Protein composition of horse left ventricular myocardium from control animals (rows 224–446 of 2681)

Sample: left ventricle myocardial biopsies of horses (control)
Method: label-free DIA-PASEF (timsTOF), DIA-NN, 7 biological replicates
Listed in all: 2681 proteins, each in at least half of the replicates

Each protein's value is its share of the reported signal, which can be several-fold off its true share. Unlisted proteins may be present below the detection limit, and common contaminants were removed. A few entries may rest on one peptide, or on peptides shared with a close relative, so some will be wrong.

224. PCMT1 Isoform of A0A3Q2I233, Protein-L-isoaspartate O-methyltransferase — 710 ppm
225. EIF5A Isoform of A0A9L0TMN4, Uncharacterized protein — 710 ppm
226. LOC100072592 Isoform of A0A9L0SGN6, Purine nucleoside phosphorylase — 700 ppm
227. A0A3Q2IAA5 Cytochrome c oxidase subunit 6C — 690 ppm
228. TNNC1 Isoform of F7C8Y6, Troponin C1, slow skeletal and cardiac type — 690 ppm
229. NDUFV1 NADH:ubiquinone oxidoreductase core subunit V1 — 690 ppm
230. HINT1 Isoform of F6VIV2, Histidine triad nucleotide binding protein 1 — 690 ppm
231. HRG Histidine rich glycoprotein — 690 ppm
232. FHL2 Four and a half LIM domains 2 — 680 ppm
233. SGCG Isoform of F6WMD3, Sarcoglycan gamma — 680 ppm
234. HSPA5 78 kDa glucose-regulated protein — 670 ppm
235. RAN Isoform of A0A3Q2HC57, GTP-binding nuclear protein Ran — 670 ppm
236. A0A9L0R3Z9 ATP synthase peripheral stalk subunit F6, mitochondrial — 660 ppm
237. ADH5 Alcohol dehydrogenase class-3 — 650 ppm
238. HSPA9 Isoform of F7C373, Heat shock protein family A (Hsp70) member 9 — 650 ppm
239. ATP5F1E Uncharacterized protein — 650 ppm
240. AAMDC Isoform of A0A9L0TDY1, Adiposis associated Mth938 domain containing — 650 ppm
241. NQO1 NAD(P)H quinone dehydrogenase 1 — 640 ppm
242. CFL1 Cofilin 1 — 640 ppm
243. TNNT2 Isoform of F6YTV3, Troponin T2, cardiac type — 630 ppm
244. HOGA1 4-hydroxy-2-oxoglutarate aldolase 1 — 630 ppm
245. ACSF2 Acyl-CoA synthetase family member 2 — 630 ppm
246. TPM2 Tropomyosin 2 — 620 ppm
247. CCDC66 Coiled-coil domain containing 66 — 620 ppm
248. NAXE NAD(P)H-hydrate epimerase — 610 ppm
249. TTR Transthyretin — 610 ppm
250. TUFM Elongation factor Tu — 610 ppm
251. HADHA Isoform of F6TVY8, Hydroxyacyl-CoA dehydrogenase trifunctional multienzyme complex subunit alpha — 610 ppm
252. CTSD Isoform of A0A9L0TJA6, Cathepsin D — 610 ppm
253. ANXA5 Isoform of A0A3Q2I5B6, Annexin — 610 ppm
254. LAMB1 Laminin subunit beta 1 — 600 ppm
255. NDUFA12 NADH dehydrogenase [ubiquinone] 1 alpha subcomplex subunit 12 — 590 ppm
256. AOX1 aldehyde oxidase — 590 ppm
257. RPS27A Isoform of A0A9L0QXB7, Ribosomal protein S27a — 590 ppm
258. A0A3Q2H705 Isoform of A0A3Q2LJM7, Ig-like domain-containing protein — 590 ppm
259. PGAM1 Isoform of F7DQS6, Phosphoglycerate mutase 1 — 590 ppm
260. FHL1 Isoform of A0A9L0R1E1, Four and a half LIM domains 1 — 580 ppm
261. SIRT5 Isoform of A0A9L0T6A9, Sirtuin 5 — 580 ppm
262. ALDH4A1 Aldehyde dehydrogenase 4 family member A1 — 580 ppm
263. DPYSL3 Dihydropyrimidinase like 3 — 570 ppm
264. NDUFA7 NADH dehydrogenase [ubiquinone] 1 alpha subcomplex subunit 7 — 570 ppm
265. LAMA2 Isoform of A0A9L0S8T8, Laminin subunit alpha 2 — 570 ppm
266. GCDH Isoform of F6S9W0, Glutaryl-CoA dehydrogenase — 570 ppm
267. PDHB Isoform of A0A9L0THY9, Pyruvate dehydrogenase E1 component subunit beta — 560 ppm
268. PGFS Aldo-keto reductase family 1 member C23-like protein — 560 ppm
269. PCCA Isoform of F6ZEY5, Propionyl-CoA carboxylase subunit alpha — 560 ppm
270. ADK Isoform of A0A9L0RCJ9, Adenosine kinase — 560 ppm
271. OXSM 3-oxoacyl-[acyl-carrier-protein] synthase, mitochondrial — 550 ppm
272. MACROD1 Isoform of A0A9L0RA21, Mono-ADP ribosylhydrolase 1 — 550 ppm
273. PREP Isoform of A0A9L0R1L6, Prolyl endopeptidase — 550 ppm
274. VCP Transitional endoplasmic reticulum ATPase — 540 ppm
275. BPHL Biphenyl hydrolase like — 540 ppm
276. NDUFS3 Isoform of A0A5F5PRK6, NADH dehydrogenase [ubiquinone] iron-sulfur protein 3, mitochondrial — 540 ppm
277. GYG1 Isoform of A0A9L0SQX5, Glycogenin 1 — 540 ppm
278. AK1 Isoform of F6TL52, Adenylate kinase isoenzyme 1 — 540 ppm
279. LDHD Lactate dehydrogenase D — 540 ppm
280. CALR Calreticulin — 540 ppm
281. NDUFC1 NADH:ubiquinone oxidoreductase subunit C1 — 530 ppm
282. MPI Mannose phosphate isomerase — 530 ppm
283. MRPS36 Isoform of A0A9L0RGB4, Mitochondrial ribosomal protein S36 — 530 ppm
284. CAVIN1 Caveolae associated protein 1 — 530 ppm
285. PFN1 Isoform of F6UJ33, Uncharacterized protein — 530 ppm
286. A0A3Q2HMJ3 Isoform of A0A3Q2I744, Ig-like domain-containing protein — 530 ppm
287. NDUFV3 Isoform of F6YSA4, NADH:ubiquinone oxidoreductase subunit V3 — 530 ppm
288. GLOD4 Isoform of F6Z1U4, Glyoxalase domain containing 4 — 520 ppm
289. EZR Isoform of F7BPT4, Ezrin — 520 ppm
290. FAM120A Family with sequence similarity 120A — 520 ppm
291. HPX Hemopexin — 520 ppm
292. NDRG2 Protein NDRG2 — 520 ppm
293. LAMA4 Isoform of F6ZDJ2, Laminin subunit alpha 4 — 520 ppm
294. ETFDH Isoform of A0A3Q2HQA1, Electron transfer flavoprotein-ubiquinone oxidoreductase — 520 ppm
295. TUBA8 Isoform of A0A9L0TPD4, Tubulin alpha 8 — 520 ppm
296. IVD Isoform of A0A5F5PP93, Isovaleryl-CoA dehydrogenase, mitochondrial — 510 ppm
297. UGP2 Isoform of A0A9L0SRU3, UTP--glucose-1-phosphate uridylyltransferase — 510 ppm
298. GPD1L Isoform of A0A9L0TFA7, Glycerol-3-phosphate dehydrogenase — 510 ppm
299. GRHPR Isoform of A0A3Q2GSF0, Glyoxylate and hydroxypyruvate reductase — 510 ppm
300. ADHFE1 Isoform of F6U0R4, Alcohol dehydrogenase iron containing 1 — 510 ppm
301. MSN Moesin — 500 ppm
302. DHRS11 Isoform of A0A9L0SVC9, Dehydrogenase/reductase 11 — 500 ppm
303. HYDIN Isoform of A0A9L0TEC1, HYDIN axonemal central pair apparatus protein — 490 ppm
304. LOC100146447 Glyoxylate reductase/hydroxypyruvate reductase — 490 ppm
305. P38029 Alpha-1-antiproteinase 2 — 490 ppm
306. PRDX4 Isoform of F6RUP0, Peroxiredoxin 4 — 490 ppm
307. CDH13 Isoform of A0A9L0RCK4, Cadherin 13 — 480 ppm
308. OPLAH 5-oxoprolinase, ATP-hydrolysing — 480 ppm
309. GSTO1 Glutathione-dependent dehydroascorbate reductase — 480 ppm
310. NDUFS6 NADH:ubiquinone oxidoreductase subunit S6 — 480 ppm
311. PSMA3 Isoform of F7ANR3, Proteasome 20S subunit alpha 3 — 480 ppm
312. PDLIM1 PDZ and LIM domain 1 — 480 ppm
313. HAGH Isoform of A0A3Q2HK14, Hydroxyacylglutathione hydrolase — 480 ppm
314. LOC100065392 S-methyl-5'-thioadenosine phosphorylase — 470 ppm
315. GCSH Glycine cleavage system protein H — 470 ppm
316. CA2 Isoform of F6YS25, Carbonic anhydrase — 470 ppm
317. LOC100051878 Cytochrome b-c1 complex subunit 6 — 470 ppm
318. FAHD2A Fumarylacetoacetate hydrolase domain containing 2A — 460 ppm
319. PDHX Dihydrolipoamide acetyltransferase component of pyruvate dehydrogenase complex — 460 ppm
320. PSMA1 Proteasome subunit alpha type — 460 ppm
321. AIFM1 Apoptosis inducing factor mitochondria associated 1 — 460 ppm
322. MCCC1 Methylcrotonyl-CoA carboxylase subunit 1 — 450 ppm
323. FGA Fibrinogen alpha chain — 450 ppm
324. CFL2 Cofilin 2 — 450 ppm
325. BICD2 BICD cargo adaptor 2 — 450 ppm
326. HDHD5 Haloacid dehalogenase like hydrolase domain containing 5 — 440 ppm
327. NDUFA9 Isoform of A0A9L0TKG6, NADH:ubiquinone oxidoreductase subunit A9 — 440 ppm
328. TXNDC17 Thioredoxin domain containing 17 — 440 ppm
329. LOC100059285 Tubulin alpha chain — 440 ppm
330. PDIA3 Protein disulfide isomerase family A member 3 — 430 ppm
331. ECH1 Enoyl-CoA hydratase 1 — 430 ppm
332. FGG Fibrinogen gamma chain — 430 ppm
333. MYL4 Isoform of A0A9L0S8W3, Myosin light chain 4 — 430 ppm
334. NDUFB4 NADH dehydrogenase [ubiquinone] 1 beta subcomplex subunit 4 — 430 ppm
335. SPG11 Isoform of A0A5F5PNR3, SPG11 vesicle trafficking associated, spatacsin — 430 ppm
336. GSN Gelsolin — 420 ppm
337. ULK2 Unc-51 like autophagy activating kinase 2 — 420 ppm
338. LAMC1 Isoform of F7CV04, Laminin subunit gamma 1 — 420 ppm
339. LOC100271875 Glutathione S-transferase — 420 ppm
340. PDLIM5 Isoform of A0A5F5PHG7, PDZ and LIM domain 5 — 420 ppm
341. HNRNPA2B1 Isoform of A0A3Q2L4I4, Heterogeneous nuclear ribonucleoproteins A2/B1 — 410 ppm
342. ACYP2 Acylphosphatase-2 — 410 ppm
343. GABRG1 Gamma-aminobutyric acid type A receptor subunit gamma1 — 410 ppm
344. HDHD2 Isoform of F6PRF1, Haloacid dehalogenase like hydrolase domain containing 2 — 410 ppm
345. MYH6 Isoform of F6Q903, Myosin heavy chain 6 — 410 ppm
346. S100A11 Protein S100 — 410 ppm
347. HMGB1 High mobility group protein B1 — 410 ppm
348. HSPB3 Heat shock protein family B (small) member 3 — 400 ppm
349. AHSG Alpha-2-HS-glycoprotein — 400 ppm
350. ANXA3 Isoform of A0A9L0RNG0, Annexin A3 — 400 ppm
351. PGP Phosphoglycolate phosphatase — 400 ppm
352. C1QBP Complement component 1 Q subcomponent-binding protein, mitochondrial — 400 ppm
353. RAC1 Isoform of A0A9L0SS69, Rac family small GTPase 1 — 390 ppm
354. STXBP1 Isoform of A0A9L0RHU7, Syntaxin binding protein 1 — 390 ppm
355. CSDE1 Isoform of F6QY89, Cold shock domain containing E1 — 390 ppm
356. ACOT6 Isoform of F7DUG2, Acyl-CoA thioesterase 6 — 390 ppm
357. HINT2 Histidine triad nucleotide binding protein 2 — 390 ppm
358. YJEFN3 YjeF N-terminal domain containing 3 — 390 ppm
359. HSP90AB1 Heat shock protein HSP 90-beta — 380 ppm
360. SORD Isoform of A0A9L0SY64, Sorbitol dehydrogenase — 380 ppm
361. CSRP2 Isoform of A0A9L0SB87, Cysteine and glycine rich protein 2 — 380 ppm
362. ELOC Elongin C — 380 ppm
363. NDUFA11 Isoform of A0A9L0RV09, NADH dehydrogenase [ubiquinone] 1 alpha subcomplex subunit 11 — 380 ppm
364. ISOC1 Isochorismatase domain containing 1 — 380 ppm
365. HSPG2 Isoform of F7DMY7, Heparan sulfate proteoglycan 2 — 370 ppm
366. BLVRB Biliverdin reductase B — 370 ppm
367. PGD Isoform of A0A9L0TPP8, Phosphogluconate dehydrogenase — 370 ppm
368. CAST Isoform of A0A3Q2LD09, Calpastatin — 370 ppm
369. SORBS2 Isoform of A0A3Q2H6X9, Sorbin and SH3 domain containing 2 — 370 ppm
370. ALDH9A1 Isoform of A0A9L0S1T3, Aldehyde dehydrogenase 9 family member A1 — 370 ppm
371. CAV1 Caveolin-1 — 370 ppm
372. NDUFC2 Isoform of A0A3Q2L2I0, NADH:ubiquinone oxidoreductase subunit C2 — 370 ppm
373. ECHDC2 Isoform of A0A9L0TC76, Enoyl-CoA hydratase domain containing 2 — 370 ppm
374. PAOX Polyamine oxidase — 370 ppm
375. NEDD8 Ubiquitin-like protein NEDD8 — 370 ppm
376. NDUFA10 Isoform of A0A9L0SF30, NADH:ubiquinone oxidoreductase subunit A10 — 360 ppm
377. SLC49A3 Isoform of F7AES0, ATP synthase subunit e, mitochondrial — 360 ppm
378. VDAC2 Isoform of A0A9L0STX8, Voltage dependent anion channel 2 — 360 ppm
379. ME1 Isoform of A0A3Q2LP79, Malic enzyme 1 — 350 ppm
380. NID1 Nidogen 1 — 350 ppm
381. SGTA Isoform of A0A9L0RBH6, Small glutamine rich tetratricopeptide repeat co-chaperone alpha — 350 ppm
382. STMN1 Stathmin 1 — 350 ppm
383. ACSL1 Isoform of A0A9L0S9A9, Acyl-CoA synthetase long chain family member 1 — 350 ppm
384. PFKFB2 Isoform of F6PPT4, 6-phosphofructo-2-kinase/fructose-2,6-biphosphatase 2 — 350 ppm
385. EEF1G Elongation factor 1-gamma — 350 ppm
386. NDUFB7 NADH dehydrogenase [ubiquinone] 1 beta subcomplex subunit 7 — 350 ppm
387. PPP5C Serine/threonine-protein phosphatase — 340 ppm
388. LTA4H Isoform of A0A9L0S6L5, Leukotriene A(4) hydrolase — 340 ppm
389. LACTB2 Isoform of A0A5F5Q0X1, Lactamase beta 2 — 340 ppm
390. CISD1 Isoform of A0A5F5PM81, CDGSH iron sulfur domain 1 — 340 ppm
391. AMBP Protein AMBP — 340 ppm
392. FABP5 Isoform of F6RGN2, Fatty acid binding protein 5 — 340 ppm
393. TXNRD2 Isoform of A0A3Q2LQS7, thioredoxin-disulfide reductase — 340 ppm
394. ARHGDIA Rho GDP dissociation inhibitor alpha — 340 ppm
395. PCCB Propionyl-CoA carboxylase subunit beta — 340 ppm
396. FKBP3 peptidylprolyl isomerase — 340 ppm
397. NDUFV2 NADH:ubiquinone oxidoreductase core subunit V2 — 340 ppm
398. DDX17 RNA helicase — 340 ppm
399. MCEE Isoform of F7ABQ8, Methylmalonyl-CoA epimerase — 340 ppm
400. EHD2 Isoform of A0A9L0RQ67, EH domain containing 2 — 330 ppm
401. NDUFB10 NADH dehydrogenase [ubiquinone] 1 beta subcomplex subunit 10 — 330 ppm
402. HNRNPA3 Isoform of A0A9L0SG96, Uncharacterized protein — 330 ppm
403. GSTM3 Glutathione S-transferase mu 3 — 330 ppm
404. ATAD3A ATPase family AAA domain containing 3A — 330 ppm
405. GLRX Glutaredoxin-1 — 330 ppm
406. GANAB Isoform of A0A3Q2HNI5, Glucosidase II alpha subunit — 330 ppm
407. ENO2 Isoform of A0A9L0RBK2, phosphopyruvate hydratase — 330 ppm
408. ITGA2 Integrin subunit alpha 2 — 330 ppm
409. PPP1CA Serine/threonine-protein phosphatase — 330 ppm
410. DARS1 Isoform of F6WZB7, Aspartyl-tRNA synthetase 1 — 320 ppm
411. PDIA4 Protein disulfide-isomerase A4 — 320 ppm
412. TPT1 Isoform of F7DK89, Tumor protein, translationally-controlled 1 — 310 ppm
413. SDHD Succinate dehydrogenase complex subunit D — 310 ppm
414. TMSB4 Thymosin beta-4 — 310 ppm
415. F2 Prothrombin — 310 ppm
416. NDUFS7 NADH dehydrogenase [ubiquinone] iron-sulfur protein 7, mitochondrial — 310 ppm
417. ISOC2 Isochorismatase domain containing 2 — 310 ppm
418. DERA deoxyribose-phosphate aldolase — 310 ppm
419. LOC100146514 NADP-dependent oxidoreductase domain-containing protein — 310 ppm
420. SARS2 Isoform of A0A9L0T3Y1, serine--tRNA ligase — 310 ppm
421. HDGF Heparin binding growth factor — 300 ppm
422. ACO1 Isoform of A0A9L0STE1, Aconitase 1 — 300 ppm
423. CCS Isoform of F6UQH5, Copper chaperone for superoxide dismutase — 300 ppm
424. TTN Isoform of A0A5F5PKC5, Titin — 300 ppm
425. LYRM7 Isoform of A0A9L0SLW6, LYR motif containing 7 — 300 ppm
426. ACY1 N-acyl-aliphatic-L-amino acid amidohydrolase — 300 ppm
427. FSCN1 Fascin — 300 ppm
428. FARSA Phenylalanyl-tRNA synthetase subunit alpha — 300 ppm
429. CA1 Carbonic anhydrase 1 — 300 ppm
430. LGALSL Isoform of F6QJF1, Galectin like — 300 ppm
431. CLUH Isoform of A0A9L0RF78, Clustered mitochondria protein homolog — 300 ppm
432. CLYBL Isoform of A0A3Q2GSE4, Citramalyl-CoA lyase — 300 ppm
433. UROD Isoform of F6ZR32, Uroporphyrinogen decarboxylase — 300 ppm
434. EPHX2 Epoxide hydrolase 2 — 300 ppm
435. GNPDA2 Glucosamine-6-phosphate isomerase — 290 ppm
436. DUSP3 Isoform of A0A9L0TQX2, Dual specificity protein phosphatase — 290 ppm
437. ABHD10 Abhydrolase domain containing 10, depalmitoylase — 290 ppm
438. TRIM65 Isoform of F6UUT2, Tripartite motif containing 65 — 290 ppm
439. PHB2 Isoform of F6XXH8, Prohibitin 2 — 290 ppm
440. NUP210L Isoform of A0A9L0S239, Nucleoporin 210 like — 290 ppm
441. MIX23 Isoform of A0A9L0S5N7, Mitochondrial matrix import factor 23 — 290 ppm
442. ADI1 Acireductone dioxygenase — 290 ppm
443. ZFYVE26 Isoform of F7ASH2, Zinc finger FYVE domain-containing protein 26 — 290 ppm
444. NDUFA6 NADH:ubiquinone oxidoreductase subunit A6 — 280 ppm
445. CTSB Cathepsin B — 280 ppm
446. CRYL1 Crystallin lambda 1 — 280 ppm